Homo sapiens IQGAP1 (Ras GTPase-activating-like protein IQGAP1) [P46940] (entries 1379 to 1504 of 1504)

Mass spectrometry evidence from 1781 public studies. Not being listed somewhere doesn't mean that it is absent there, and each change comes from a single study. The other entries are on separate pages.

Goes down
• human Ff-I01 iPSCs differentiated into hepatocyte-like cells in 2D culture; day 7 of differentiation vs day 0 iPSCs: 1.5-fold (n=3)
• human K029A melanoma cells; chronic BRAF-inhibitor resistant vs parental, both DMSO-treated: 1.4-fold (n=3)
• lysosomes isolated by Lyso-IP from human K562 CRISPRi cells (total lysosomal extract); ATP6V1E1 knockdown vs non-targeting control: 2.8-fold (n=3)
• human K562 chronic myeloid leukemia cells and their imatinib-resistant derivative ImR; imatinib-resistant ImR vs parental K562, both drug-free: 2.1-fold (n=4)
• immortalized human KM155C25 skeletal muscle satellite cells; differentiation day 4 (96 h) vs proliferating myoblasts (day -1): 1.4-fold (n=3)
• human LNCaP prostate cancer cells vs human RWPE-1 benign prostate epithelial cells; LNCaP prostate cancer cells vs benign RWPE-1 cells, both in MEM: 5.1-fold (n=3)
• surgically resected lung tissue from lung adenocarcinoma patients; lung adenocarcinoma vs matched adjacent normal lung: 1.8-fold (n=22)
• membrane proteins from human lung adenocarcinoma cell lines; CL1-5 cell line vs CL1-0 cell line: 1.6-fold (n=3)
• early-stage non-small cell lung cancer tumours; large cell neuroendocrine carcinoma vs adenocarcinoma: 1.3-fold (n=10)
• human MCF7 breast cancer cells; STARD7 shRNA knockdown vs control shRNA: 1.5-fold (n=3)
• WHO grade I meningioma tumour tissue from patients; formalin-fixed paraffin-embedded vs fresh frozen preservation: 1.7-fold (n=8)
• human MKN45 gastric cancer cells; IQGAP1 knockout vs parental: 28-fold (n=4)
• extracellular vesicles secreted by human MOLM-14 acute myeloid leukemia cells; 100 nM crenolanib vs DMSO control: 1.4-fold (n=3)
• extracellular vesicles secreted by human MOLM-14 acute myeloid leukemia cells; 10 nM crenolanib plus 50 nM HPI-1 vs DMSO control: 1.4-fold (n=3)
• human iPSC-derived patterned motor neurons; differentiation time point 10 vs time point 1: 2.8-fold (n=2)
• primary human myotubes differentiated in culture from skeletal muscle myoblasts in serum-free medium; day 10 vs day 1 of differentiation, with IGF1: 1.7-fold (n=4)
• neural progenitor cells differentiated from human induced pluripotent stem cells vs human induced pluripotent stem cells; neural progenitor cells vs pluripotent stem cells: 2-fold (n=6)
• 3D neural stem cell spheroids derived from human SBAD2 iPSCs by neural induction vs human SBAD2 induced pluripotent stem cells; day 21 neural stem cells vs day 0 iPSCs: 3.2-fold (n=5)
• human PC3 prostate cancer cells vs human RWPE-1 benign prostate epithelial cells; PC3 prostate cancer cells vs benign RWPE-1 cells, both in MEM: 1.6-fold (n=3)
• human ReNcell neural stem cells differentiated into neurons; day 18 vs day 0 of neuronal induction, 3D culture: 1.4-fold (n=2)
• human SH-SY5Y neuroblastoma cells; differentiation for 10 days vs undifferentiated, wild type: 1.7-fold (n=3)
• formalin-fixed paraffin-embedded soft tissue sarcoma tumours from patients; leiomyosarcoma vs undifferentiated pleomorphic sarcoma: 1.7-fold (n=10)
• formalin-fixed paraffin-embedded soft tissue sarcoma tumours from patients; synovial sarcoma vs undifferentiated pleomorphic sarcoma: 3.1-fold (n=8)
• human pluripotent stem cells differentiating into cerebral organoids; 4 days vs 0 min of differentiation: 1.4-fold (n=4)
• human pluripotent stem cells differentiating into cerebral organoids; 8 days vs 0 min of differentiation: 1.4-fold (n=4)
• in vitro stimulated primary human T cells; chronic vs acute stimulation at day 8: 1.9-fold (n=3)
• intact dorsal forebrain-enriched telencephalic organoids grown from human H9 embryonic stem cells; day 90 vs day 60: 1.3-fold (n=3)
• decalcified lumbar vertebral cancellous bone from human cadavers; osteoblastic vs osteolytic prostate cancer bone metastasis: 1.6-fold (n=14)
• human WaGa Merkel cell carcinoma cells; TA shRNA knockdown vs no knockdown, both with doxycycline for 9 days: 1.9-fold (n=3)
• human WaGa Merkel cell carcinoma cells; TA shRNA knockdown vs wild type (10 days): 1.9-fold (n=3)

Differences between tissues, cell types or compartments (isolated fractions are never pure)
• Homo sapiens; embryonal carcinoma cells vs foreskin fibroblasts: 1.9-fold lower (n=3)
• Homo sapiens A549 cells; late vs early endosomes, infected without amphotericin B: 3.6-fold lower (n=3)
• Homo sapiens extracellular vesicles; adipocyte-fraction EVs vs stromal vascular fraction EVs: 2.2-fold lower (n=11)
• Homo sapiens; primary adipocytes vs stromal vascular fraction: 2.1-fold lower (n=7)
• guanidine-HCl extracts of thoracic aortic aneurysm tissue from patients; anion exchange late peak vs protein extract: 1.6-fold higher (n=4)
• guanidine-HCl extracts of thoracic aortic aneurysm tissue from patients; anion exchange early peak vs protein extract: 1.8-fold higher (n=3)
• Homo sapiens ascites; EV-rich SEC fraction vs bulk protein SEC fraction: 33-fold higher (n=12)
• Homo sapiens; blood outgrowth endothelial cells vs umbilical vein endothelial cells, both untreated: 1.8-fold higher (n=3)
• extracellular vesicles isolated by density gradient from postmortem brain tissue of individuals with Alzheimer's disease; density fraction 8 vs fraction 1: 1.9-fold lower (n=5)
• archival FFPE triple-negative breast cancer tissue, laser-microdissected cellular neighborhoods; immune-enriched vs tumor-enriched cellular neighborhood: 1.5-fold higher (n=4)
• Homo sapiens cardiac progenitor cells extracellular vesicles; P1 subpopulation vs unfractionated bulk sEVs: 1.6-fold lower (n=4)
• Homo sapiens CD4+ T cells; nucleus vs cytosol, resting cells: 4.7-fold lower (n=3)
• Homo sapiens CD4+ T cells; membrane/organelle fraction vs cytosol, resting cells: 3.5-fold lower (n=3)
• cortical brain tissue of healthy adult humans; isolated cerebral vessels vs bulk cortical tissue: 4-fold higher (n=4)
• microdissected layers of human developing neocortex; cortical plate vs ventricular zone: 5-fold lower (n=4, technical repeats)
• Homo sapiens cultured cells; nucleus vs cytoplasm in mock-infected cells: 2-fold lower (n=4)
• conditioned medium of human DiFi colorectal cancer cells; supermeres vs extracellular vesicle pellet, 2D culture: 2.7-fold higher (n=3)
• conditioned medium of human DiFi colorectal cancer cells; exomeres vs extracellular vesicle pellet, 3D culture: 2.1-fold higher (n=3)
• conditioned medium of human DiFi colorectal cancer cells grown in a 3D hollow-fiber bioreactor; heavy EVs vs small EVs: 4.8-fold lower (n=4)
• conditioned medium of human DiFi colorectal cancer cells grown in a 3D hollow-fiber bioreactor; non-vesicular fraction vs small EVs: 20-fold lower (n=4)
• formalin-fixed paraffin-embedded mid-gestation human fetal brain tissue (14-16 gestational weeks); dorsal subventricular zone vs cerebral cortex: 2.9-fold higher (n=6)
• Homo sapiens; embryonic stem cells vs foreskin fibroblasts: 1.7-fold lower (n=3)
• Homo sapiens; fibroblasts vs embryonic stem cells: 2.1-fold higher (n=3)
• laser-capture microdissected formalin-fixed lung tissue from humans; fibroblastic foci vs IPF alveoli: 1.6-fold higher (n=12)
• Homo sapiens; fibroblasts vs iPSCs: 3-fold higher (n=3)
• Homo sapiens; foreskin fibroblasts vs H9 embryonic stem cells: 2.3-fold higher (n=3)
• Homo sapiens; foreskin fibroblasts vs HS980 embryonic stem cells: 1.8-fold higher (n=3)
• Homo sapiens foreskin fibroblasts; nuclear vs cytoplasmic fraction, mock-infected: 2.9-fold lower (n=3)
• Homo sapiens HBMEC/ciB cells; plasma membrane vs crude membrane in HBMEC/ciB cells: 1.5-fold higher (n=3)
• Homo sapiens hCMEC/D3 cells; plasma membrane vs crude membrane in hCMEC/D3 cells: 1.5-fold higher (n=3)
• Homo sapiens HEK293 cells; plasma membrane vs whole cell lysate: 6.1-fold higher (n=3)
• Homo sapiens HEK293F cells; nuclear fraction vs cytoplasmic fraction: 2.8-fold lower (n=4)
• human HEK293T cells expressing cleavable epitope-tagged REEP5; microsomes vs cell lysate: 1.7-fold lower (n=3)
• human HEK293T cells expressing cleavable epitope-tagged SEC61b; microsomes vs cell lysate: 2.1-fold lower (n=3)
• Homo sapiens; hepatic stellate cells vs hepatocytes: 12-fold higher (n=3)
• Homo sapiens; HepG2 cells vs PH5CH hepatocytes: 2.3-fold lower (n=3)
• Homo sapiens; HUVECs vs iPSCs: 3.5-fold higher (n=3)
• Homo sapiens; hiPS cells vs HEK293 cells, both carrying inducible KRAB-dCas9: 1.7-fold higher (n=3)
• Homo sapiens iPSC-derived cortical neurons; neurites vs somata, wild-type ZNF804A: 2.6-fold higher (n=5)
• extracellular vesicles from conditioned medium of human Jurkat cells; 30,000 g pellet vs 10,000 g pellet: 1.6-fold higher (n=3)
• Homo sapiens; KURAMOCHI vs NIHOVCAR3 cells: 2.1-fold higher (n=6)
• sorted cells of the IDH1-mutant astrocytoma-derived line LGG275 after growth factor withdrawal; CD44-negative GLAST-negative oligodendrocyte-like cells vs CD44-positive GLAST-positive astrocyte-like cells: 1.9-fold lower (n=3)
• Homo sapiens; liver sinusoidal endothelial cells vs hepatocytes: 8.5-fold higher (n=3)
• Homo sapiens; low-density vs normal-density neutrophils, both from G-CSF-treated donors: 2.2-fold lower (n=6)
• extracellular vesicles from human MDA-MB-231 breast cancer cells; MoVes vs small EVs: 3-fold higher (n=3)
• Homo sapiens extracellular vesicles; MDA-MB-453 exosomes vs MCF7 exosomes: 4.7-fold higher (n=4)
• Homo sapiens; monocytes vs CD8+ T cells: 1.9-fold higher (n=4)
• human neural stem cells; nucleus vs whole cell input: 2.5-fold lower (n=4)
• human neural stem cells; nucleus vs cytosol: 3.1-fold lower (n=4)
• Homo sapiens; hSYN1::dTomato+ neurons vs SOX2::EGFP+ progenitors at day 40: 2.3-fold lower (n=3)
• Homo sapiens; hSYN1::dTomato+ neurons vs SOX2::EGFP+ progenitors at day 60: 2.4-fold lower (n=3)
• Homo sapiens; hSYN1::dTomato+ neurons vs SOX2::EGFP+ progenitors at day 90: 2.5-fold lower (n=3)
• Homo sapiens; hSYN1::dTomato+ neurons vs SOX2::EGFP+ progenitors at day 120: 2-fold lower (n=3)
• Homo sapiens; PC3 vs 22RV1 cells, both vehicle controls in full medium: 3.6-fold higher (n=2)
• Homo sapiens; RKO cells vs iPSCs: 1.6-fold higher (n=3)
• Homo sapiens; SCC-25 cells vs HSC-6 cells: 1.6-fold lower (n=3)
• human SW480 colorectal cancer cells; small extracellular vesicles vs cell lysate: 15-fold higher (n=3)
• human SW480 colorectal cancer cells; large extracellular vesicles vs cell lysate: 18-fold higher (n=3)
• human SW480 colorectal cancer cells; small membrane-bound remnants vs cell lysate: 7.9-fold higher (n=3)
• human SW620 colorectal cancer cells; small extracellular vesicles vs cell lysate: 22-fold higher (n=3)
• human SW620 colorectal cancer cells; large extracellular vesicles vs cell lysate: 22-fold higher (n=3)
• human SW620 colorectal cancer cells; small membrane-bound remnants vs cell lysate: 6.1-fold higher (n=3)
• Homo sapiens; synovial fluid vs blood plasma: 2.3-fold lower (n=9)
• Homo sapiens trophectoderm stem cells; extracellular vesicles vs whole cell lysate: 2-fold higher (n=6)
• Homo sapiens; whole adipose tissue vs stromal vascular fraction: 1.6-fold lower (n=7)
• laser-microdissected formalin-fixed post-mortem human brain tissue; white matter vs cortex in control brain: 4-fold higher (n=3)

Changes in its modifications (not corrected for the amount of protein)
• K672 acetylation (P46940): human HAP1 cells; MS-275 (3 µM, 24 h) vs untreated: 1.9-fold higher (n=3)
• S1443 phosphorylation (P46940): human A549 cells; HBSS starvation (1 h) vs fed DMEM: 2.6-fold higher (n=6)
• S1443 phosphorylation (P46940): human ACHN kidney cancer cells with scrambled shRNA; 24 h after ionizing irradiation vs not irradiated, scrambled shRNA: 4-fold lower (n=4)
• S1443 phosphorylation (P46940): human BL-2 Burkitt lymphoma cells; 30 min anti-IgM stimulation vs unstimulated, both with DMSO solvent: 3.7-fold higher (n=2)
• S1443 phosphorylation (P46940): human coronary artery endothelial cells in culture; VEGFA (5 min) vs untreated: quantified only in VEGFA 5 min (n=4)
• S1443 phosphorylation (P46940): human HaCaT cells; 10% serum (10 min) vs untreated: 16-fold higher (n=4)
• S1443 phosphorylation (P46940): human ML-1 cells; 10% serum (10 min) vs untreated: 2.8-fold higher (n=4)
• S1540 phosphorylation (P46940): human SU-DHL-4 cells; additional 10% serum (10 min) vs untreated: 43-fold higher (n=4)
• S19 phosphorylation (P46940): human skin-derived mast cells cultured from skin; SCF (8 min) vs untreated: 2.1-fold lower (n=3)
• S19 phosphorylation (P46940): human skin-derived mast cells cultured from foreskin tissue; SCF (8 min) vs untreated: 2.1-fold lower (n=3)
• S2 phosphorylation (P46940): human 5637 bladder cancer cells; hypoxia and glucose deprivation vs normoxia and glucose-replete: 1.9-fold higher (n=3)
• S2 phosphorylation (P46940): human skin-derived mast cells cultured from skin; SCF (30 min) vs untreated: 2-fold higher (n=3)
• S2 phosphorylation (P46940): human skin-derived mast cells cultured from foreskin tissue; SCF (30 min) vs untreated: 2-fold higher (n=3)
• S2 phosphorylation (P46940): human T24 bladder cancer cells; hypoxia and glucose deprivation vs normoxia and glucose-replete: 1.8-fold higher (n=3)
• S330 phosphorylation (P46940): human RPE1 epithelial cells; DYRK1B-SFB overexpression (doxycycline, 36 h) vs DYRK1B control line: 3-fold higher (n=2)
• S330 phosphorylation (P46940): differentiated human SGBS adipocytes at day 12 vs human SGBS preadipocytes; differentiated adipocytes (solvent) vs preadipocytes: quantified only in preadipocytes (n=4)
• S330 phosphorylation (P46940): human pluripotent stem cells differentiating into cerebral organoids; 8 days vs 0 min of differentiation: 1.9-fold higher (n=4)
• S330 phosphorylation (P46940): human SW-480 colorectal adenocarcinoma cells; LB-100 (4 µM, 12 h) vs untreated: 2-fold higher (n=4)
• S360 phosphorylation (P46940): human PANC-1 pancreatic carcinoma cells; vvDD-IL2 vaccinia virus infection vs mock: 3.6-fold higher (n=4)
• S804 phosphorylation (P46940): human BL-2 Burkitt lymphoma cells; 30 min anti-IgM stimulation vs unstimulated, both with DMSO solvent: 1.5-fold higher (n=2)
• T1434 phosphorylation (P46940): human SW-480 colorectal adenocarcinoma cells; LB-100 (4 µM, 12 h) vs untreated: 3.3-fold higher (n=4)
• Y1284 phosphotyrosine (P46940): orthotopic xenograft tumours of human HPAF-II pancreatic cancer cells in NSG mice; ETC-159 (56 h) vs vehicle: 1.9-fold higher (n=5)
• Y1510 tyrosine phosphorylation (P46940): human TMD8 B-cell lymphoma cells; CSK inhibitor (15 min) vs DMSO: 1.7-fold higher (n=3)
• Y172 phosphotyrosine (P46940): human TMD8 lymphoma cells expressing BTK; BTK L528W vs wild-type BTK, both DMSO-treated: 1.5-fold lower (n=2)
• Y172 phosphotyrosine (P46940): human TMD8 lymphoma cells expressing BTK; pirtobrutinib vs DMSO in BTK L528W cells: 1.3-fold higher (n=3)
• Y172 tyrosine phosphorylation (P46940): human TMD8 B-cell lymphoma cells expressing analog-sensitive CSK-T266G; 3-IB-PP1 (120 min) vs DMSO: 2-fold lower (n=2)
• Y654 phosphotyrosine (P46940): human TMD8 lymphoma cells expressing BTK; pirtobrutinib vs DMSO in wild-type BTK cells: 1.5-fold higher (n=2)
• Y855 tyrosine phosphorylation (P46940): human DOHH2 B-cell lymphoma cells; CSK inhibitor (15 min) vs DMSO: 2.5-fold higher (n=3)
• Y855 tyrosine phosphorylation (P46940): human TMD8 B-cell lymphoma cells expressing analog-sensitive CSK-T266G; 3-IB-PP1 (120 min) vs DMSO: 3.4-fold lower (n=2)
• Y855 tyrosine phosphorylation (P46940): human TMD8 B-cell lymphoma cells; CSK inhibitor (15 min) vs DMSO: 2-fold higher (n=3)